Title: ABHD16A (Phosphatidylserine lipase ABHD16A), Macaca fascicularis [Q4R8P0]

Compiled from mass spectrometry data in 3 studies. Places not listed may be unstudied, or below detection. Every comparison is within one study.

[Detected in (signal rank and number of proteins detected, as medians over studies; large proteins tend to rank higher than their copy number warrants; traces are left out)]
• spinal cord: #1700 of 5200 (1 study)
• liver: #1500 of 4300 (1 study)
• cerebral cortex: #1800 of 5300 (1 study)
• sperm: #970 of 1500 (1 study)